**FYVE, RhoGEF and PH domain containing 6 (Fgd6), Rattus norvegicus**

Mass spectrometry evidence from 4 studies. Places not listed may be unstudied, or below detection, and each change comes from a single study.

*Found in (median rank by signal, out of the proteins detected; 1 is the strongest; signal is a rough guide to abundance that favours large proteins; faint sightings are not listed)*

frontal cortex	#4200 of 6700 (1 study)
INS-1E cells	#5900 of 10000 (1 study)

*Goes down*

rat INS-1E insulinoma cells | thapsigargin 200 nM (16 h) vs untreated | 1.4-fold (n=2)
rat INS-1E insulinoma cells | thapsigargin 200 nM (24 h) vs untreated | 1.6-fold (n=2)

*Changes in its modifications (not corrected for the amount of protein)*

S227 phosphorylation (A0A0G2K7L6): differentiated rat L6 myotubes | DNP vs untreated | 3.9-fold lower (n=4)
S227 phosphorylation (A0A0G2K7L6): differentiated rat L6 myotubes | aripiprazole vs untreated | 4.6-fold lower (n=4)
S230 phosphorylation (A0A0G2K7L6): differentiated rat L6 myotubes | DNP vs untreated | 3.7-fold lower (n=4)
S230 phosphorylation (A0A0G2K7L6): differentiated rat L6 myotubes | aripiprazole vs untreated | 2.7-fold lower (n=4)